VPS39 – VPS39 subunit of HOPS complex in Sus scrofa

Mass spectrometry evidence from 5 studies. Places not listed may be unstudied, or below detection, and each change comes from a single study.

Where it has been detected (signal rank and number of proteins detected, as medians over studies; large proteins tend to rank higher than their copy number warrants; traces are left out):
lung  rank 2700 of 4600 (1 study)
caudate nucleus  rank 3200 of 5100 (1 study)
anterior pituitary cells  rank 3600 of 6400 (1 study)
pancreatic ductal organoids  rank 4200 of 8300 (1 study)
pituitary gland  rank 3800 of 6400 (1 study)